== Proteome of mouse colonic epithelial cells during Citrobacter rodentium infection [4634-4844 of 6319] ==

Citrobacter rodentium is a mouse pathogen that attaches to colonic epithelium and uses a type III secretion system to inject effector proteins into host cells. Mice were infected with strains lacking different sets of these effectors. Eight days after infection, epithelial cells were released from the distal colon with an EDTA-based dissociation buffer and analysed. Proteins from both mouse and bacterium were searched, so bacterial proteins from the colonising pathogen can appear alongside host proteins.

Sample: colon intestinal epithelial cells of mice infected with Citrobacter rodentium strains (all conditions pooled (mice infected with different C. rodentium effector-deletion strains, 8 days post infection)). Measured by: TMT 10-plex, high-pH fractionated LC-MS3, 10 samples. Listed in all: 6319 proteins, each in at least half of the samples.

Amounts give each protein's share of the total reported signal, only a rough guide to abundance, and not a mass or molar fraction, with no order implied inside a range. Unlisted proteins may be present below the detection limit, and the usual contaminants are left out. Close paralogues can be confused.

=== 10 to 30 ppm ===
{"Gene": "Aarsd1", "Accession": "Q3THG9", "Matched species": "Mus musculus"}
{"Gene": "Abhd13", "Accession": "Q80UX8", "Matched species": "Mus musculus"}
{"Gene": "Acat2", "Accession": "Q8CAY6", "Matched species": "Mus musculus"}
{"Gene": "Alkbh7", "Accession": "Q9D6Z0", "Matched species": "Mus musculus"}
{"Gene": "Ankrd28", "Accession": "Q505D1", "Matched species": "Mus musculus"}
{"Gene": "Arap2", "Accession": "Q8BZ05", "Matched species": "Mus musculus"}
{"Gene": "Arg2", "Accession": "O08691", "Matched species": "Mus musculus"}
{"Gene": "argG", "Accession": "D2TPC2", "Matched species": "Citrobacter rodentium"}
{"Gene": "Atp13a3", "Accession": "Q5XF89", "Matched species": "Mus musculus"}
{"Gene": "Atp6ap1", "Accession": "Q9R1Q9", "Matched species": "Mus musculus"}
{"Gene": "Bche", "Accession": "Q03311", "Matched species": "Mus musculus"}
{"Gene": "Bcl10", "Accession": "Q9Z0H7", "Matched species": "Mus musculus"}
{"Gene": "Bfar", "Accession": "Q8R079", "Matched species": "Mus musculus"}
{"Gene": "Borcs5", "Accession": "Q9D920", "Matched species": "Mus musculus"}
{"Gene": "C2cd2", "Accession": "E9Q3C1", "Matched species": "Mus musculus"}
{"Gene": "Camlg", "Accession": "P49070", "Matched species": "Mus musculus"}
{"Gene": "Ccnl2", "Accession": "Q9JJA7", "Matched species": "Mus musculus"}
{"Gene": "Cdk1", "Accession": "P11440", "Matched species": "Mus musculus"}
{"Gene": "Cdk2", "Accession": "P97377", "Matched species": "Mus musculus"}
{"Gene": "Cdk7", "Accession": "Q03147", "Matched species": "Mus musculus"}
{"Gene": "Cela1", "Accession": "Q91X79", "Matched species": "Mus musculus"}
{"Gene": "Cfh", "Accession": "P06909", "Matched species": "Mus musculus"}
{"Gene": "Chchd4", "Accession": "Q8VEA4", "Matched species": "Mus musculus"}
{"Gene": "Chchd5", "Accession": "Q9CQP3", "Matched species": "Mus musculus"}
{"Gene": "Chd8", "Accession": "Q09XV5", "Matched species": "Mus musculus"}
{"Gene": "Chmp4c", "Accession": "Q9D7F7", "Matched species": "Mus musculus"}
{"Gene": "Clp1", "Accession": "Q99LI9", "Matched species": "Mus musculus"}
{"Gene": "Cmc4", "Accession": "Q61908", "Matched species": "Mus musculus"}
{"Gene": "Commd1", "Accession": "Q8K4M5", "Matched species": "Mus musculus"}
{"Gene": "Cops7a", "Accession": "Q9CZ04", "Matched species": "Mus musculus"}
{"Gene": "Coro7", "Accession": "Q9D2V7", "Matched species": "Mus musculus"}
{"Gene": "Cpeb4", "Accession": "Q7TN98", "Matched species": "Mus musculus"}
{"Gene": "Cpsf4", "Accession": "Q8BQZ5", "Matched species": "Mus musculus"}
{"Gene": "Crebbp", "Accession": "P45481", "Matched species": "Mus musculus"}
{"Gene": "crr", "Accession": "D2TSF5", "Matched species": "Citrobacter rodentium"}
{"Gene": "Csnk1g1", "Accession": "Q8BTH8", "Matched species": "Mus musculus"}
{"Gene": "Cyp2d9", "Accession": "P11714", "Matched species": "Mus musculus"}
{"Gene": "D8Ertd738e", "Accession": "Q8R1F0", "Matched species": "Mus musculus"}
{"Gene": "Dcaf8", "Accession": "Q8N7N5", "Matched species": "Mus musculus"}
{"Gene": "Dennd10", "Accession": "Q9D8N2", "Matched species": "Mus musculus"}
{"Gene": "Dgkz", "Accession": "Q80UP3", "Matched species": "Mus musculus"}
{"Gene": "Dip2a", "Accession": "Q8BWT5", "Matched species": "Mus musculus"}
{"Gene": "Dlg3", "Accession": "P70175", "Matched species": "Mus musculus"}
{"Gene": "Dmac2", "Accession": "Q9D7K5", "Matched species": "Mus musculus"}
{"Gene": "Dnajc17", "Accession": "Q91WT4", "Matched species": "Mus musculus"}
{"Gene": "Drg2", "Accession": "Q9QXB9", "Matched species": "Mus musculus"}
{"Gene": "Drosha", "Accession": "Q5HZJ0", "Matched species": "Mus musculus"}
{"Gene": "Dynlrb1", "Accession": "P62627", "Matched species": "Mus musculus"}
{"Gene": "Ei24", "Accession": "Q61070", "Matched species": "Mus musculus"}
{"Gene": "Eipr1", "Accession": "Q8K0G5", "Matched species": "Mus musculus"}
{"Gene": "Entpd2", "Accession": "O55026", "Matched species": "Mus musculus"}
{"Gene": "Entpd7", "Accession": "Q3TCT4", "Matched species": "Mus musculus"}
{"Gene": "Esrp2", "Accession": "Q8K0G8", "Matched species": "Mus musculus"}
{"Gene": "Fam210b", "Accession": "Q9D8B6", "Matched species": "Mus musculus"}
{"Gene": "Fam83f", "Accession": "Q3UKU4", "Matched species": "Mus musculus"}
{"Gene": "Fbxo28", "Accession": "Q8BIG4", "Matched species": "Mus musculus"}
{"Gene": "Fhip1b", "Accession": "Q3U2I3", "Matched species": "Mus musculus"}
{"Gene": "Fitm2", "Accession": "P59266", "Matched species": "Mus musculus"}
{"Gene": "Fosl2", "Accession": "P47930", "Matched species": "Mus musculus"}
{"Gene": "Foxp4", "Accession": "Q9DBY0", "Matched species": "Mus musculus"}
{"Gene": "Frmd8", "Accession": "Q3UFK8", "Matched species": "Mus musculus"}
{"Gene": "frr", "Accession": "D2TI59", "Matched species": "Citrobacter rodentium"}
{"Gene": "Fsaf1", "Accession": "Q8CIL4", "Matched species": "Mus musculus"}
{"Gene": "ftsH", "Accession": "D2TPA5", "Matched species": "Citrobacter rodentium"}
{"Gene": "Gata6", "Accession": "Q61169", "Matched species": "Mus musculus"}
{"Gene": "Gca", "Accession": "Q8VC88", "Matched species": "Mus musculus"}
{"Gene": "Gnl3l", "Accession": "Q6PGG6", "Matched species": "Mus musculus"}
{"Gene": "Gtf3c2", "Accession": "Q8BL74", "Matched species": "Mus musculus"}
{"Gene": "Haus1", "Accession": "Q8BHX1", "Matched species": "Mus musculus"}
{"Gene": "Hdac3", "Accession": "O88895", "Matched species": "Mus musculus"}
{"Gene": "Hspg2", "Accession": "Q05793", "Matched species": "Mus musculus"}
{"Gene": "Ighmbp2", "Accession": "P40694", "Matched species": "Mus musculus"}
{"Gene": "Igsf5", "Accession": "Q7TSN7", "Matched species": "Mus musculus"}
{"Gene": "Il1rn", "Accession": "P25085", "Matched species": "Mus musculus"}
{"Gene": "ilvE", "Accession": "D2TH76", "Matched species": "Citrobacter rodentium"}
{"Gene": "infC", "Accession": "D2TGT8", "Matched species": "Citrobacter rodentium"}
{"Gene": "Irf2bpl", "Accession": "Q8K3X4", "Matched species": "Mus musculus"}
{"Gene": "Kmt2a", "Accession": "P55200", "Matched species": "Mus musculus"}
{"Gene": "leuB", "Accession": "D2TGD1", "Matched species": "Citrobacter rodentium"}
{"Gene": "Lgmn", "Accession": "O89017", "Matched species": "Mus musculus"}
{"Gene": "Lmf1", "Accession": "Q3U3R4", "Matched species": "Mus musculus"}
{"Gene": "Lsm8", "Accession": "Q6ZWM4", "Matched species": "Mus musculus"}
{"Gene": "Lsr", "Accession": "Q99KG5", "Matched species": "Mus musculus"}
{"Gene": "manX", "Accession": "D2TM33", "Matched species": "Citrobacter rodentium"}
{"Gene": "Map4k3", "Accession": "Q99JP0", "Matched species": "Mus musculus"}
{"Gene": "Mbtps1", "Accession": "Q9WTZ2", "Matched species": "Mus musculus"}
{"Gene": "Med29", "Accession": "Q9DB91", "Matched species": "Mus musculus"}
{"Gene": "Mink1", "Accession": "Q9JM52", "Matched species": "Mus musculus"}
{"Gene": "Mllt3", "Accession": "A2AM29", "Matched species": "Mus musculus"}
{"Gene": "Mmgt1", "Accession": "Q8K273", "Matched species": "Mus musculus"}
{"Gene": "Mpv17l2", "Accession": "Q8VIK2", "Matched species": "Mus musculus"}
{"Gene": "Mtrf1l", "Accession": "Q8BJU9", "Matched species": "Mus musculus"}
{"Gene": "Mvk", "Accession": "Q9R008", "Matched species": "Mus musculus"}
{"Gene": "Myorg", "Accession": "Q69ZQ1", "Matched species": "Mus musculus"}
{"Gene": "Naa35", "Accession": "Q6PHQ8", "Matched species": "Mus musculus"}
{"Gene": "Nectin3", "Accession": "Q9JLB9", "Matched species": "Mus musculus"}
{"Gene": "Nfix", "Accession": "P70257", "Matched species": "Mus musculus"}
{"Gene": "Nip7", "Accession": "Q9CXK8", "Matched species": "Mus musculus"}
{"Gene": "Nle1", "Accession": "Q8VEJ4", "Matched species": "Mus musculus"}
{"Gene": "Nme6", "Accession": "O88425", "Matched species": "Mus musculus"}
{"Gene": "Nob1", "Accession": "Q8BW10", "Matched species": "Mus musculus"}
{"Gene": "Nol12", "Accession": "Q8BG17", "Matched species": "Mus musculus"}
{"Gene": "Npepl1", "Accession": "Q6NSR8", "Matched species": "Mus musculus"}
{"Gene": "Nub1", "Accession": "P54729", "Matched species": "Mus musculus"}
{"Gene": "Nudt5", "Accession": "Q9JKX6", "Matched species": "Mus musculus"}
{"Gene": "Oasl2", "Accession": "Q9Z2F2", "Matched species": "Mus musculus"}
{"Gene": "Pagr1a", "Accession": "Q99L02", "Matched species": "Mus musculus"}
{"Gene": "pal", "Accession": "D2TPE3", "Matched species": "Citrobacter rodentium"}
{"Gene": "Parg", "Accession": "O88622", "Matched species": "Mus musculus"}
{"Gene": "Pcgf2", "Accession": "P23798", "Matched species": "Mus musculus"}
{"Gene": "Pfdn5", "Accession": "Q9WU28", "Matched species": "Mus musculus"}
{"Gene": "Pfdn6", "Accession": "Q03958", "Matched species": "Mus musculus"}
{"Gene": "Pfkfb2", "Accession": "P70265", "Matched species": "Mus musculus"}
{"Gene": "Pfkm", "Accession": "P47857", "Matched species": "Mus musculus"}
{"Gene": "Pigx", "Accession": "Q99LV7", "Matched species": "Mus musculus"}
{"Gene": "Pin4", "Accession": "Q9CWW6", "Matched species": "Mus musculus"}
{"Gene": "Pitpnm1", "Accession": "O35954", "Matched species": "Mus musculus"}
{"Gene": "Plpp6", "Accession": "Q9D4F2", "Matched species": "Mus musculus"}
{"Gene": "Poglut3", "Accession": "G5E897", "Matched species": "Mus musculus"}
{"Gene": "Polr1a", "Accession": "O35134", "Matched species": "Mus musculus"}
{"Gene": "Polr1e", "Accession": "Q8K202", "Matched species": "Mus musculus"}
{"Gene": "Polr3b", "Accession": "P59470", "Matched species": "Mus musculus"}
{"Gene": "Ppcs", "Accession": "Q8VDG5", "Matched species": "Mus musculus"}
{"Gene": "Ppp4r1", "Accession": "Q8K2V1", "Matched species": "Mus musculus"}
{"Gene": "Prkd2", "Accession": "Q8BZ03", "Matched species": "Mus musculus"}
{"Gene": "Prpf18", "Accession": "Q8BM39", "Matched species": "Mus musculus"}
{"Gene": "Prps2", "Accession": "Q9CS42", "Matched species": "Mus musculus"}
{"Gene": "Prss30", "Accession": "Q9QYZ9", "Matched species": "Mus musculus"}
{"Gene": "Ptdss2", "Accession": "Q9Z1X2", "Matched species": "Mus musculus"}
{"Gene": "Ptpn12", "Accession": "P35831", "Matched species": "Mus musculus"}
{"Gene": "ptsI", "Accession": "D2TSF4", "Matched species": "Citrobacter rodentium"}
{"Gene": "Pum1", "Accession": "Q80U78", "Matched species": "Mus musculus"}
{"Gene": "purA", "Accession": "D2TN14", "Matched species": "Citrobacter rodentium"}
{"Gene": "Pus1", "Accession": "Q9WU56", "Matched species": "Mus musculus"}
{"Gene": "Q3TQI7", "Accession": "Q3TQI7", "Matched species": "Mus musculus"}
{"Gene": "Q80WR5", "Accession": "Q80WR5", "Matched species": "Mus musculus"}
{"Gene": "Rab23", "Accession": "P35288", "Matched species": "Mus musculus"}
{"Gene": "Rabgap1l", "Accession": "A6H6A9", "Matched species": "Mus musculus"}
{"Gene": "Rap2c", "Accession": "Q8BU31", "Matched species": "Mus musculus"}
{"Gene": "Rbm45", "Accession": "Q8BHN5", "Matched species": "Mus musculus"}
{"Gene": "Rcor3", "Accession": "Q6PGA0", "Matched species": "Mus musculus"}
{"Gene": "Reep4", "Accession": "Q8K072", "Matched species": "Mus musculus"}
{"Gene": "Rela", "Accession": "Q04207", "Matched species": "Mus musculus"}
{"Gene": "Rfc5", "Accession": "Q9D0F6", "Matched species": "Mus musculus"}
{"Gene": "Rnf14", "Accession": "Q9JI90", "Matched species": "Mus musculus"}
{"Gene": "Rpe", "Accession": "Q8VEE0", "Matched species": "Mus musculus"}
{"Gene": "rplB", "Accession": "D2TMI6", "Matched species": "Citrobacter rodentium"}
{"Gene": "Rpp38", "Accession": "Q80UU2", "Matched species": "Mus musculus"}
{"Gene": "rpsE", "Accession": "D2TN84", "Matched species": "Citrobacter rodentium"}
{"Gene": "rpsH", "Accession": "D2TMJ7", "Matched species": "Citrobacter rodentium"}
{"Gene": "Sar1a", "Accession": "P36536", "Matched species": "Mus musculus"}
{"Gene": "sbp", "Accession": "D2TU71", "Matched species": "Citrobacter rodentium"}
{"Gene": "Sdhaf1", "Accession": "Q3U276", "Matched species": "Mus musculus"}
{"Gene": "Secisbp2l", "Accession": "Q6A098", "Matched species": "Mus musculus"}
{"Gene": "Selenoo", "Accession": "Q9DBC0", "Matched species": "Mus musculus"}
{"Gene": "Selenot", "Accession": "P62342", "Matched species": "Mus musculus"}
{"Gene": "Sfrp1", "Accession": "Q8C4U3", "Matched species": "Mus musculus"}
{"Gene": "Sft2d3", "Accession": "Q9CSV6", "Matched species": "Mus musculus"}
{"Gene": "Sh3bp5l", "Accession": "Q99LH9", "Matched species": "Mus musculus"}
{"Gene": "skp", "Accession": "D2TI65", "Matched species": "Citrobacter rodentium"}
{"Gene": "Slc2a13", "Accession": "Q3UHK1", "Matched species": "Mus musculus"}
{"Gene": "Smg8", "Accession": "Q8VE18", "Matched species": "Mus musculus"}
{"Gene": "Smoc2", "Accession": "Q8CD91", "Matched species": "Mus musculus"}
{"Gene": "sodA", "Accession": "D2TU81", "Matched species": "Citrobacter rodentium"}
{"Gene": "Sphk2", "Accession": "Q9JIA7", "Matched species": "Mus musculus"}
{"Gene": "Spin1", "Accession": "Q61142", "Matched species": "Mus musculus"}
{"Gene": "Spty2d1", "Accession": "Q68FG3", "Matched species": "Mus musculus"}
{"Gene": "Srp14", "Accession": "P16254", "Matched species": "Mus musculus"}
{"Gene": "Ssh2", "Accession": "Q5SW75", "Matched species": "Mus musculus"}
{"Gene": "Stambp", "Accession": "Q9CQ26", "Matched species": "Mus musculus"}
{"Gene": "Stap2", "Accession": "Q8R0L1", "Matched species": "Mus musculus"}
{"Gene": "Stk11ip", "Accession": "Q3TAA7", "Matched species": "Mus musculus"}
{"Gene": "Stk38l", "Accession": "Q7TSE6", "Matched species": "Mus musculus"}
{"Gene": "Synj1", "Accession": "Q8CHC4", "Matched species": "Mus musculus"}
{"Gene": "Tab1", "Accession": "Q8CF89", "Matched species": "Mus musculus"}
{"Gene": "tatA", "Accession": "D2TUZ7", "Matched species": "Citrobacter rodentium"}
{"Gene": "Tbc1d4", "Accession": "Q8BYJ6", "Matched species": "Mus musculus"}
{"Gene": "Tbp", "Accession": "P29037", "Matched species": "Mus musculus"}
{"Gene": "thrC", "Accession": "D2TGI0", "Matched species": "Citrobacter rodentium"}
{"Gene": "Tkfc", "Accession": "Q8VC30", "Matched species": "Mus musculus"}
{"Gene": "Tmem51", "Accession": "Q99LG1", "Matched species": "Mus musculus"}
{"Gene": "Tmem63b", "Accession": "Q3TWI9", "Matched species": "Mus musculus"}
{"Gene": "Tor1a", "Accession": "Q9ER39", "Matched species": "Mus musculus"}
{"Gene": "Tor3a", "Accession": "Q9ER38", "Matched species": "Mus musculus"}
{"Gene": "Tpcn1", "Accession": "Q9EQJ0", "Matched species": "Mus musculus"}
{"Gene": "Trappc12", "Accession": "Q8K2L8", "Matched species": "Mus musculus"}
{"Gene": "Trim41", "Accession": "Q5NCC3", "Matched species": "Mus musculus"}
{"Gene": "Trio", "Accession": "Q0KL02", "Matched species": "Mus musculus"}
{"Gene": "Trir", "Accession": "Q9D735", "Matched species": "Mus musculus"}
{"Gene": "Trub2", "Accession": "Q91WG3", "Matched species": "Mus musculus"}
{"Gene": "Tssc4", "Accession": "Q9JHE7", "Matched species": "Mus musculus"}
{"Gene": "Tstd3", "Accession": "Q9D0B5", "Matched species": "Mus musculus"}
{"Gene": "typA", "Accession": "D2TUX0", "Matched species": "Citrobacter rodentium"}
{"Gene": "Ublcp1", "Accession": "Q8BGR9", "Matched species": "Mus musculus"}
{"Gene": "Ubn1", "Accession": "Q4G0F8", "Matched species": "Mus musculus"}
{"Gene": "Ubn2", "Accession": "Q80WC1", "Matched species": "Mus musculus"}
{"Gene": "Ubr2", "Accession": "Q6WKZ8", "Matched species": "Mus musculus"}
{"Gene": "Uckl1", "Accession": "Q91YL3", "Matched species": "Mus musculus"}
{"Gene": "Ufm1", "Accession": "P61961", "Matched species": "Mus musculus"}
{"Gene": "Unk", "Accession": "Q8BL48", "Matched species": "Mus musculus"}
{"Gene": "Usf1", "Accession": "Q61069", "Matched species": "Mus musculus"}
{"Gene": "Vps39", "Accession": "Q8R5L3", "Matched species": "Mus musculus"}
{"Gene": "Washc3", "Accession": "Q9CR27", "Matched species": "Mus musculus"}
{"Gene": "Xpo5", "Accession": "Q924C1", "Matched species": "Mus musculus"}
{"Gene": "Xylt1", "Accession": "Q811B1", "Matched species": "Mus musculus"}
{"Gene": "Yeats4", "Accession": "Q9CR11", "Matched species": "Mus musculus"}
{"Gene": "Zdhhc21", "Accession": "Q9D270", "Matched species": "Mus musculus"}
{"Gene": "Zdhhc3", "Accession": "Q8R173", "Matched species": "Mus musculus"}
{"Gene": "Zmym4", "Accession": "A2A791", "Matched species": "Mus musculus"}
{"Gene": "Znf219", "Accession": "Q6IQX8", "Matched species": "Mus musculus"}
{"Gene": "Znf22", "Accession": "Q9ERU3", "Matched species": "Mus musculus"}